**Macaca mulatta ATP5PD, ATP synthase peripheral stalk subunit d, mitochondrial [F6PTU2]**

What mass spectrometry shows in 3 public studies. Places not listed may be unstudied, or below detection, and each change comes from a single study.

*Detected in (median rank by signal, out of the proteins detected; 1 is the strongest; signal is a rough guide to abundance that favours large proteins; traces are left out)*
heart	rank 92 of 3300 (1 study)
hypothalamus	rank 180 of 6100 (1 study)
superior temporal gyrus	rank 190 of 6000 (1 study)
frontal pole	rank 210 of 6000 (1 study)
primary visual cortex	rank 100 of 1200 (1 study)
supramarginal gyrus	rank 240 of 6200 (1 study)
entorhinal cortex	rank 110 of 1300 (1 study)
adrenal gland	rank 260 of 7100 (1 study)
hippocampus	rank 270 of 5800 (1 study)
duodenum	rank 280 of 5900 (1 study)
liver	rank 260 of 4900 (1 study)
ileocecum	rank 290 of 5300 (1 study)
dorsolateral prefrontal cortex	rank 130 of 1100 (1 study)
pituitary gland	rank 350 of 7200 (1 study)
skeletal muscle	rank 190 of 2000 (1 study)
kidney	rank 350 of 5900 (1 study)
stomach	rank 520 of 6600 (1 study)
fallopian tube	rank 530 of 6400 (1 study)
cecum	rank 550 of 6500 (1 study)
pancreas	rank 500 of 5300 (1 study)
spleen	rank 610 of 6400 (1 study)
uterus	rank 570 of 4800 (1 study)
thyroid gland	rank 640 of 5000 (1 study)
ovary	rank 610 of 4400 (1 study)
thymus	rank 790 of 6800 (1 study)
lung	rank 790 of 6200 (1 study)
skin of back	rank 790 of 5300 (1 study)
femoral artery	rank 860 of 3500 (1 study)
aortic arch	rank 1200 of 4800 (1 study)
carotid artery	rank 1200 of 4500 (1 study)
femoral vein	rank 1200 of 3300 (1 study)

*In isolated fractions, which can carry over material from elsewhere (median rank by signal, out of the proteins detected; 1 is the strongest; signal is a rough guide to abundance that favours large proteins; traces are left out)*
prefrontal cortex, heat-stable fraction	rank 110 of 1200 (1 study)